== Homo sapiens IMPG1 Interphotoreceptor matrix proteoglycan 1 ==

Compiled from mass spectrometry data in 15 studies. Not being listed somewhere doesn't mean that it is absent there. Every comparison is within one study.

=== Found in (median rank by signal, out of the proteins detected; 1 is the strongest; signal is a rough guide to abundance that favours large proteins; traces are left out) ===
* neural retina | #27 of 810 (1 study)
* retina | #170 of 4100 (2 studies, 130 to 220)
* aqueous humor | #120 of 780 (5 studies, 62 to 200)
* vitreous humor | #160 of 600 (4 studies, 120 to 310)

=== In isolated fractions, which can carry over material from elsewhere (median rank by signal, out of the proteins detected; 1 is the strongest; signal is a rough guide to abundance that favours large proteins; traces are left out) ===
* retina, RIPA buffer extract | #150 of 4600 (1 study)
* retina, lysis buffer extract | #180 of 4400 (1 study)
* aqueous humor, depleted of abundant proteins | #160 of 530 (1 study)
* hippocampus, RIPA buffer extract | #870 of 4200 (1 study)
* hippocampus, lysis buffer extract | #900 of 4300 (1 study)
* retinal pigment epithelium, mitochondria-enriched fraction | #1000 of 4100 (1 study)